# QSOX2 Sulfhydryl oxidase in Macaca mulatta

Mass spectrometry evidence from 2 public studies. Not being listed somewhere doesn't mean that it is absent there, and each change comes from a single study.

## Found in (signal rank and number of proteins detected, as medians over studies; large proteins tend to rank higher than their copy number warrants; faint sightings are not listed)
• cerebrospinal fluid | no. 380 of 750 (1 study)
• pituitary gland | no. 2900 of 7200 (1 study)
• pancreas | no. 3100 of 5300 (1 study)
• stomach | no. 4200 of 6600 (1 study)
• adrenal gland | no. 4400 of 7100 (1 study)